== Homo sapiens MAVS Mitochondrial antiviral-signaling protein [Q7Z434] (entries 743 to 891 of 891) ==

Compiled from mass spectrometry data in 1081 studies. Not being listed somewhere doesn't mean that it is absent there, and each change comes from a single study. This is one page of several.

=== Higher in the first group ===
retinoic acid then retinoic acid plus TPA in 3% FBS for 6 days vs undifferentiated — human SH-SY5Y neuroblastoma cells — 1.5× (n=3)
differentiation for 10 days vs undifferentiated, wild type — human SH-SY5Y neuroblastoma cells — 1.7× (n=3)
MZ1-resistant vs parental — human SUM159 breast cancer cells — 1.8× (n=4)
oxaliplatin vs untreated, both with OGT knockdown — human SW620 colorectal cancer cells — 2.2× (n=3)
PMA-differentiated M0 macrophages vs undifferentiated THP-1 monocytes — PMA-differentiated human THP-1 macrophages vs human THP-1 cells — 1.7× (n=3)
2% DMSO vs N2B27 medium without DMSO — human naive pluripotent stem cells differentiated in 2D culture toward trophectoderm — 1.6×
temozolomide for 6 days vs untreated — human U251 glioblastoma cells under continuous temozolomide treatment — 1.6× (n=5)
TA shRNA knockdown vs no knockdown, both with doxycycline for 9 days — human WaGa Merkel cell carcinoma cells — 1.9× (n=3)
TA shRNA knockdown vs wild type (10 days) — human WaGa Merkel cell carcinoma cells — 1.7× (n=3)

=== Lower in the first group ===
PeS-9 (4 µM, 48 h) vs DMSO vehicle — human 22Rv1 prostate cancer cells — 1.9× (n=3)
22Rv1 prostate cancer cells vs benign RWPE-1 cells, both in MEM — human 22Rv1 prostate cancer cells vs human RWPE-1 benign prostate epithelial cells — 2.3× (n=3)
actinomycin D + nutlin-3a vs untreated — human A549 lung carcinoma cells (lysate) — 1.8× (n=3)
NS1 G184R vs NS1 G184 virus (dsRNA-binding mutant, F103/M106 background) — human A549 cells — 1.7× (n=6)
prototypic OROV BeAn infection vs mock — brain organoids derived from human induced pluripotent stem cells — 1.9× (n=3)
3D culture vs 2D culture — human C3A hepatocellular carcinoma cells — 1.5× (n=3)
96 h after BCR stimulation vs before stimulation — primary chronic lymphocytic leukemia B cells from peripheral blood of patients, cultured ex vivo — 1.7× (n=6)
inflamed Crohn's disease vs non-IBD control — colon mucosa from surgical resections of humans — 2.2× (n=8)
Sendai virus infection vs uninfected — subcellular fractions of human fibroblast cells — 1.6× (n=3)
Sendai virus (6 h) vs uninfected — human fibroblast cells — 1.4× (n=2)
Sendai virus (8 h) vs uninfected — human fibroblast cells — 1.7× (n=2)
BRG1 knockout after 8 months vs early time point — human HCT116 colorectal cancer cells — 1.3× (n=2)
POMGNT1 knockout vs wild type — human HEK293T cells — 2× (n=5)
MG132 vs DMSO in complete medium — human HEK293T cells — 1.9× (n=4)
MG132 vs DMSO in cysteine-free medium — human HEK293T cells — 2.1× (n=4)
HNF4A DNA-binding domain deletion vs wild type, at day 16 — immature hepatocytes (day 16 of differentiation) derived from human embryonic stem cells — 2.2× (n=4)
miR-940 overexpression vs control pre-miR transfection — human HT-1080 fibrosarcoma cells — 1.8× (n=4)
MERS-CoV infection (24 h) vs mock — human Huh7 hepatoma cells — 1.5× (n=3)
day 14 of neuronal induction vs undifferentiated iPSCs — human iPSC-derived cells carrying doxycycline-inducible NGN2, cultured feeder-free — 1.6× (n=3)
iPSC 201B7 vs parental dermal fibroblasts — human induced pluripotent stem cells 201B7 vs human dermal fibroblasts HDF1388 in culture — 2.4× (n=3)
day 28 of neuronal differentiation vs undifferentiated iPSCs — human KOLF2.1J iPSCs differentiated into neurons in culture — 1.9× (n=5)
pitavastatin plus GGPP vs pitavastatin alone, in BRAF-inhibitor resistant cells — human K029A melanoma cells — 1.3× (n=3)
imatinib-resistant ImR vs parental K562, both drug-free — human K562 chronic myeloid leukemia cells and their imatinib-resistant derivative ImR — 1.5× (n=4)
lymphocyte-rich hepatocellular carcinoma vs adjacent normal tissue — formalin-fixed paraffin-embedded liver tissue from patients with hepatocellular carcinoma — 1.9× (n=13)
CL1-5 cell line vs CL1-0 cell line — membrane proteins from human lung adenocarcinoma cell lines — 3.5× (n=3)
miR-200c knockout vs wild type, both treated with 5 µM doxorubicin for 6 h — human MCF7 breast cancer cells — 1.8× (n=3)
co-culture with neural progenitor cells vs spheroids alone — human MCF-7 breast cancer cells FACS-sorted from 3D spheroids — 1.4× (n=4)
STARD7 shRNA knockdown vs control shRNA — human MCF7 breast cancer cells — 1.9× (n=3)
long-term estrogen-deprived (LTED) vs parental, both serum-starved and unstimulated — human MCF7 breast cancer cells — 1.7× (n=3)
long-term estrogen deprivation vs parental regular medium — human MCF7 breast cancer cells — 2× (n=3)
10 µM TBBPA vs DMSO (8 days) — in vitro differentiated human SGBS adipocytes — 1.7× (n=4)
EPEC-1 TirAA infection (2 h) vs uninfected — human SNU-C5 colorectal cancer cells — 1.3× (n=2)

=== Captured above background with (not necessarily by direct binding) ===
mycBirA*-Rab11a vs mycBirA* alone — streptavidin pull-downs from human A2780 ovarian cancer cells expressing mycBirA* — 4.6× (n=4)
mycBirA*-Rab25 vs mycBirA* alone — streptavidin pull-downs from human A2780 ovarian cancer cells expressing mycBirA* — 4.4× (n=4)
HA-EDEM2 pull-down vs empty vector pull-down — anti-HA pull-downs from human A375 melanoma cells — 7× (n=3)
TurboID-KCNK3 pull-down vs YFP or empty-vector control — streptavidin pull-downs of biotinylated proteins from human cells expressing TurboID constructs — quantified only in TurboID-KCNK3 (n=4)
APEX-KCNK3 pull-down vs YFP or empty-vector control — streptavidin pull-downs of biotinylated proteins from human cells expressing APEX constructs — quantified only in APEX-KCNK3 (n=3)
RAF1 K375M-TurboID vs GFP-TurboID, both amino acid starved for 30 min — streptavidin pull-downs of biotinylated proteins from human cells with doxycycline-inducible TurboID fusions — 2.1× (n=3)
PLK1-3HA pull-down vs control pull-down — anti-HA pull-downs from human cultured cells arrested in mitosis with nocodazole and treated with BI-2536 — 48× (n=6)
x-alk-IAA probe with UV vs DMSO vehicle — neutravidin pull-downs of clicked probe-labeled proteins from human epithelial cancer cells — 2.6× (n=4)
TOM20-miniTurbo BioID vs CPT1A-miniTurbo BioID control — streptavidin pull-downs of biotinylated proteins from human HCT116 cells expressing endogenous miniTurbo fusions — 2.5× (n=2)
MICU1-BioID2 with biotin vs BioID2 alone with biotin — streptavidin pull-downs of biotinylated proteins from MICU1-knockout human HEK293 cells expressing MICU1-BioID2 vs streptavidin pull-downs of biotinylated proteins from MICU1-knockout human HEK293 cells expressing BioID2 alone — 4.4× (n=2)
APEX2-CFTR WT pull-down vs non-transfected cells — streptavidin pull-downs of biotinylated proteins from human HEK293 cells — quantified only in APEX2-CFTR WT (n=3)
TurboID-CFTR WT pull-down vs non-transfected cells — streptavidin pull-downs of biotinylated proteins from human HEK293 cells — quantified only in TurboID-CFTR WT (n=4)
GTPBP8-BirA* vs mitochondrial targeting sequence-BirA* control — streptavidin pull-downs of biotinylated proteins from mitochondria of human HEK293 Flp-In T-REx cells expressing BirA* fusions — 2.9× (n=3)
GTPBP8 S124A-BirA* vs mitochondrial targeting sequence-BirA* control — streptavidin pull-downs of biotinylated proteins from mitochondria of human HEK293 Flp-In T-REx cells expressing BirA* fusions — 3.2× (n=3)
FLAG-TOM20 pull-down vs control pull-down — anti-FLAG pull-downs of mitochondria from human HEK293 Flp-In T-REx cells — 3.6× (n=4)
HA-miniTurboID-DPP9 S730A pull-down vs cells without bait, both with thapsigargin — streptavidin pull-downs of biotinylated proteins from human HEK293 DPP9 knockout Flp-In T-REx cells — 27× (n=2)
anti-SSBP1 antibody vs control IgG — antibody-guided proximity-labeling pull-downs from human HEK293T cells — 6.5× (n=3)
anti-TOMM20 antibody vs control IgG — antibody-guided proximity-labeling pull-downs from human HEK293T cells — 9.5× (n=3)
full-length MAVS-FLAG pull-down vs eDHFR-FLAG control — anti-FLAG pull-downs from human HEK293T cells — 27× (n=3)
MAVS N-terminal proteoform-FLAG pull-down vs eDHFR-FLAG control — anti-FLAG pull-downs from human HEK293T cells — 42× (n=3)
TOMM22-FLAG pull-down vs empty vector pull-down — anti-FLAG pull-downs from mitochondria of human HEK293T cells — 3.5× (n=4)
TOMM22-FLAG pull-down vs empty vector pull-down, both after tBu-PhoX crosslinking — anti-FLAG pull-downs from mitochondria of human HEK293T cells — 31× (n=5)
NUDT5 Y74F-3xFlag pull-down vs untagged control pull-down — anti-FLAG pull-downs from human HEK293T cells — 2.1× (n=3, technical repeats)
AFG3L2-His pull-down vs cells without His-tagged bait — anti-His pull-downs from human HEK293T Flp-In T-REx cells after DSP cross-linking and digitonin lysis — 2.7× (n=4)
AFG3L2 E408Q-His pull-down vs cells without His-tagged bait — anti-His pull-downs from human HEK293T Flp-In T-REx cells after DSP cross-linking and digitonin lysis — 2.6× (n=4)
wild-type SGTA-BioID2 vs Myc-BioID2 — streptavidin pull-downs of biotinylated proteins from SGTA-knockout human HepG2 cells expressing BioID2 fusions — 4.2× (n=3)
substrate-binding mutant SGTA-BioID2 vs Myc-BioID2 — streptavidin pull-downs of biotinylated proteins from SGTA-knockout human HepG2 cells expressing BioID2 fusions — 2.2× (n=3)
mEGFP-SEC22B pull-down vs mEGFP alone pull-down — GFP-Trap pull-downs from lentivirally transduced human HUVECs — 8.9× (n=3)
Flag-UBL3 pull-down vs Flag-UBL3 C113/114A mutant pull-down — anti-FLAG pull-downs from human MDA-MB-231 cells — quantified only in Flag-UBL3 (n=3)
IFNAR2-TurboID vs Lyn11-GFP-TurboID, no IFN-α2 — streptavidin pull-downs of biotinylated proteins from human MRC-5/hTERT lung fibroblasts expressing TurboID fusions — quantified only in IFNAR2 0 min (n=3)
IFNAR2-TurboID vs Lyn11-GFP-TurboID, both with IFN-α2 for 20 min — streptavidin pull-downs of biotinylated proteins from human MRC-5/hTERT lung fibroblasts expressing TurboID fusions — quantified only in IFNAR2 20 min (n=3)
673A-MA probe pull-down vs DMSO no-probe control — streptavidin pull-downs from human cells with doxycycline-induced NRAS Q61R expression after 14 days of senescence induction — 12× (n=4)
endocytosed biotinylated capture vs control capture, hypoxia — streptavidin pull-downs from patient-derived glioblastoma culture U3047MG — quantified only in Endocytosed hypoxia (n=3)
APEX2-CCNF biotinylation with biotin-phenol vs without biotin-phenol — streptavidin pull-downs from human SH-SY5Y cells stably expressing myc-APEX2-CCNF — quantified only in with biotin-phenol (n=3)
PP-2 probe (5 µM) vs null probe (20 µM) — biotin-azide Neutravidin pull-downs of photo-crosslinked probe-labelled proteins from human SJSA-1 cells — quantified only in PP-2 probe (n=4)
APEX2-ULK1-K46I vs APEX2 alone, both tethered to mitochondria — APEX2 proximity-labelling streptavidin pull-downs from human U2OS Flp-In T-REx cells expressing mitochondria-anchored FRB-FIS1 — 3× (n=3)

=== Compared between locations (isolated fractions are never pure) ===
late vs early endosomes, infected without amphotericin B — Homo sapiens A549 cells — 1.7× lower (n=3)
primary adipocytes vs stromal vascular fraction — Homo sapiens — 1.6× higher (n=7)
blood outgrowth endothelial cells vs umbilical vein endothelial cells, both untreated — Homo sapiens — 1.6× higher (n=3)
membrane/organelle fraction vs cytosol, resting cells — Homo sapiens CD4+ T cells — 4.1× higher (n=3)
nucleus vs cytoplasm in mock-infected cells — Homo sapiens cultured cells — 2.2× lower (n=4)
embryonic stem cells vs foreskin fibroblasts — Homo sapiens — 1.7× lower (n=3)
fibroblasts vs iPSCs — Homo sapiens — 3.1× higher (n=3)
foreskin fibroblasts vs H9 embryonic stem cells — Homo sapiens — 1.9× higher (n=3)
foreskin fibroblasts vs HS980 embryonic stem cells — Homo sapiens — 1.6× higher (n=3)
nuclear fraction vs cytoplasmic fraction — Homo sapiens HEK293F cells — 2.8× higher (n=4)
HepG2 cells vs PH5CH hepatocytes — Homo sapiens — 1.8× higher (n=3)
Huh-7 Lunet hepatoma cells vs HEK293 cells — Homo sapiens — 2.1× higher (n=4)
HUVECs vs iPSCs — Homo sapiens — 7.4× higher (n=3)
KURAMOCHI vs NIHOVCAR3 cells — Homo sapiens — 1.6× higher (n=6)
liver sinusoidal endothelial cells vs hepatocytes — Homo sapiens — 2.5× lower (n=3)
MCF-7 vs HEK293 cells — Homo sapiens — 3× higher (n=3)
nucleus vs whole cell input — human neural stem cells — 1.9× lower (n=4)
hSYN1::dTomato+ neurons vs SOX2::EGFP+ progenitors at day 40 — Homo sapiens — 2.3× lower (n=3)
RKO cells vs iPSCs — Homo sapiens — 2.6× higher (n=3)
fibroblast-like synoviocytes vs mesenchymal stromal cells — Homo sapiens — 1.6× higher (n=5)
whole adipose tissue vs stromal vascular fraction — Homo sapiens — 2.4× higher (n=7)

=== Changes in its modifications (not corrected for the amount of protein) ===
S152 phosphorylation (Q7Z434): CRP-XL (10 µg/ml, 5 min) vs resting — washed blood platelets from healthy adult volunteers — 1.3× higher (n=5)
S152 phosphorylation (Q7Z434): 10% serum (10 min) vs untreated — human HaCaT cells — 3.9× lower (n=4)
S152 phosphorylation (Q7Z434): cisplatin for 24 h vs untreated, V5-CT45 cells — human OVCAR5 ovarian cancer cells — 1.8× higher (n=4)
S152 phosphorylation (Q7Z434): SCF (30 min) vs untreated — human skin-derived mast cells cultured from skin — 2× higher (n=3)
S152 phosphorylation (Q7Z434): SCF (30 min) vs untreated — human skin-derived mast cells cultured from foreskin tissue — 2× higher (n=3)
S152 phosphorylation (Q7Z434): LB-100 (4 µM, 12 h) vs untreated — human SW-480 colorectal adenocarcinoma cells — 1.9× higher (n=4)
S157 phosphorylation (Q7Z434): 10% serum (10 min) vs untreated — human HaCaT cells — 95× higher (n=4)
S165 phosphorylation (Q7Z434): CRP-XL (10 µg/ml, 5 min) vs resting — washed blood platelets from healthy adult volunteers — 2.7× higher (n=5)
S165 phosphorylation (Q7Z434): 10% serum (10 min) vs untreated — human BT-474 cells — 1.5× higher (n=4)
S165 phosphorylation (Q7Z434): 10% serum (10 min) vs untreated — human cardiac myocytes (HCM) in culture — 2.3× higher (n=4)
S165 phosphorylation (Q7Z434): SCF (8 min) vs untreated — human skin-derived mast cells cultured from skin — 6.9× higher (n=3)
S165 phosphorylation (Q7Z434): SCF (30 min) vs untreated — human skin-derived mast cells cultured from skin — 14× higher (n=3)
S165 phosphorylation (Q7Z434): SCF (8 min) vs untreated — human skin-derived mast cells cultured from foreskin tissue — 6.9× higher (n=3)
S165 phosphorylation (Q7Z434): SCF (30 min) vs untreated — human skin-derived mast cells cultured from foreskin tissue — 14× higher (n=3)
S165 phosphorylation (Q7Z434): trametinib (1 µM, 2 h) vs DMSO — human WM239a melanoma cells stably expressing BRAF V600E — 3.5× lower (n=4)
S222 phosphorylation (Q7Z434): 30 min anti-IgM stimulation vs unstimulated, both with DMSO solvent — human BL-2 Burkitt lymphoma cells — 2.4× higher (n=2)
S222 phosphorylation (Q7Z434): CRP-XL (10 µg/ml, 5 min) vs resting — washed blood platelets from healthy adult volunteers — 1.9× higher (n=5)
S222 phosphorylation (Q7Z434): 10% serum (10 min) vs untreated — human DLD-1 cells — 1.7× higher (n=4)
S222 phosphorylation (Q7Z434): MRTX1257 (24 h) vs DMSO — human NCI-H358 lung cancer cells — 1.3× lower (n=4)
S222 phosphorylation (Q7Z434): Salmonella infection (30 min) vs uninfected — human HCT116 cells — 3.6× higher (n=3)
S222 phosphorylation (Q7Z434): Salmonella infection (2 h) vs uninfected — human HCT116 cells — 2.2× higher (n=3)
S222 phosphorylation (Q7Z434): Salmonella infection for 2 h vs 30 min — human HCT116 cells — 1.6× lower (n=3)
S222 phosphorylation (Q7Z434): activation for 15 min vs unstimulated — human Jurkat T cells — 1.7× higher (n=3)
S222 phosphorylation (Q7Z434): overnight delay vs direct processing, both snap-frozen — mononuclear cells from acute myeloid leukemia patient blood, snap-frozen — 2.8× higher (n=2)
S222 phosphorylation (Q7Z434): FGF4 (1 h) vs untreated — human MCF-7 breast cancer cells — 2.2× higher (n=3)
S222 phosphorylation (Q7Z434): cisplatin for 24 h vs untreated, V5-CT45 cells — human OVCAR5 ovarian cancer cells — 1.8× lower (n=4)
S222 phosphorylation (Q7Z434): USP7 inhibitor (2 h) vs untreated — human retinal pigment epithelial cells — 1.6× higher (n=3)
S222 phosphorylation (Q7Z434): USP7 inhibitor (4 h) vs untreated — human retinal pigment epithelial cells — 2.2× higher (n=2)
S222 phosphorylation (Q7Z434): okadaic acid vs untreated — human retinal pigment epithelial cells — 1.8× higher (n=3)
S222 phosphorylation (Q7Z434): DYRK1B-SFB overexpression (doxycycline, 36 h) vs DYRK1B control line — human RPE1 epithelial cells — 1.4× higher (n=2)
S222 phosphorylation (Q7Z434): kinase-dead DYRK1A(K188R)-SFB vs wild-type DYRK1A-SFB overexpression — human RPE-1 retinal pigment epithelial cells — 1.3× lower (n=4)
S222 phosphorylation (Q7Z434): SCF (8 min) vs untreated — human skin-derived mast cells cultured from skin — 2.4× higher (n=3)
S222 phosphorylation (Q7Z434): SCF (30 min) vs untreated — human skin-derived mast cells cultured from skin — 5.1× higher (n=3)
S222 phosphorylation (Q7Z434): SCF (8 min) vs untreated — human skin-derived mast cells cultured from foreskin tissue — 2.4× higher (n=3)
S222 phosphorylation (Q7Z434): SCF (30 min) vs untreated — human skin-derived mast cells cultured from foreskin tissue — 5.1× higher (n=3)
S246 phosphorylation (Q7Z434): 10% serum (10 min) vs untreated — human cardiac myocytes (HCM) in culture — 1.7× lower (n=4)
S246 phosphorylation (Q7Z434): 10% serum (10 min) vs untreated — human ML-1 cells — 1.8× lower (n=4)
S258 phosphorylation (Q7Z434): LB-100 (4 µM, 12 h) vs untreated — human SW-480 colorectal adenocarcinoma cells — 2.2× higher (n=4)
S275 phosphorylation (Q7Z434): 10% serum (10 min) vs untreated — human HaCaT cells — 19× lower (n=4)
S373 phosphorylation (Q7Z434): 10% serum (10 min) vs untreated — human cardiac myocytes (HCM) in culture — 6.7× higher (n=4)
S373 phosphorylation (Q7Z434): 10% serum (10 min) vs untreated — human HaCaT cells — 28× higher (n=4)
S373 phosphorylation (Q7Z434): 10% serum (10 min) vs untreated — human HepG2 cells — 2.5× higher (n=4)
S373 phosphorylation (Q7Z434): 10% serum (10 min) vs untreated — human ML-1 cells — 17× higher (n=4)
S407 phosphorylation (Q7Z434): HBSS starvation (1 h) vs fed DMEM — human A549 cells — 2.1× lower (n=6)
S408 phosphorylation (Q7Z434): CRP-XL (10 µg/ml, 5 min) vs resting — washed blood platelets from healthy adult volunteers — 2.3× higher (n=5)
S408 phosphorylation (Q7Z434): 10% serum (10 min) vs untreated — human BT-474 cells — 1.9× higher (n=4)
S475 phosphorylation (Q7Z434): 10% serum (10 min) vs untreated — human ML-1 cells — 2.1× higher (n=4)
T121 phosphorylation (Q7Z434): 10% serum (10 min) vs untreated — human cardiac myocytes (HCM) in culture — 2.8× higher (n=4)
T121 phosphorylation (Q7Z434): vvDD-IL2 vaccinia virus infection vs mock — human PANC-1 pancreatic carcinoma cells — 1.3× higher (n=4)
T398 phosphorylation (Q7Z434): 10% serum (10 min) vs untreated — human BT-474 cells — 5.3× higher (n=4)
T398 phosphorylation (Q7Z434): 10% serum (10 min) vs untreated — human ML-1 cells — 9× higher (n=4)